== Arabidopsis thaliana Ferrochelatase-2, chloroplastic (FC2) ==

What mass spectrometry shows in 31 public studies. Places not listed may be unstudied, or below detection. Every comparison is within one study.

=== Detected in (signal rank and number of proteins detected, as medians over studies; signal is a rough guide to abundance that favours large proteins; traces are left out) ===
• rosette — #1600 of 4600 (2 studies, 1500 to 1600)
• shoot — #1800 of 4400 (5 studies, 1500 to 2400)
• leaf — #1700 of 3200 (6 studies, 1200 to 2400)
• whole plant — #2000 of 4600 (3 studies, 2000 to 2800)
• seedling — #2100 of 4900 (9 studies, middle half 1200 to 3000)
• seed — #4900 of 7800 (1 study)

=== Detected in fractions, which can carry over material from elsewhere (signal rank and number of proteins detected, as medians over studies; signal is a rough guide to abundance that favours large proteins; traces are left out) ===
• shoot, thylakoids — #310 of 2600 (1 study)
• leaf, thylakoid membranes — #530 of 2000 (1 study)
• chloroplasts — #800 of 3700 (1 study)

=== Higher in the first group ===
• whole seedlings of Arabidopsis thaliana Col-0 grown 3 days in the dark | 24 h white light vs 0 h (etiolated) | 2.8x (n=3)
• whole seedlings of Arabidopsis thaliana Col-0 grown 3 days in the dark | 48 h white light vs 0 h (etiolated) | 4x (n=3)
• whole seedlings of Arabidopsis thaliana Col-0 grown 3 days in the dark | 72 h white light vs 0 h (etiolated) | 6.2x (n=3)
• whole seedlings of Arabidopsis thaliana Col-0 grown 3 days in the dark | 96 h white light vs 0 h (etiolated) | 6.2x (n=3)

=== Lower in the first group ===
• rosette leaves of hydroponically grown Arabidopsis thaliana Col-0 plants | simultaneous copper and iron deficiency vs control | 1.6x (n=4)
• seedlings of Arabidopsis thaliana Col-0 | 150 mM NaCl for 2 days vs untreated, in Col-0 | 1.9x (n=3)
• whole Arabidopsis thaliana plants | var1-1 mutant vs wild type, under cold stress at 12 °C | 3.6x (n=3)
• Arabidopsis thaliana Col-0 plants | nitrogen starvation vs control with nitrogen | 4.6x (n=4)
• Arabidopsis thaliana plants | carbon starvation vs control with carbon, in atg5 knockout | 2.2x (n=4)
• Arabidopsis thaliana plants | nitrogen starvation vs control with nitrogen, in atg5 knockout | 2.2x (n=4)
• Arabidopsis thaliana plants | nitrogen starvation vs control with nitrogen, in atg7 knockout | 3.2x (n=4)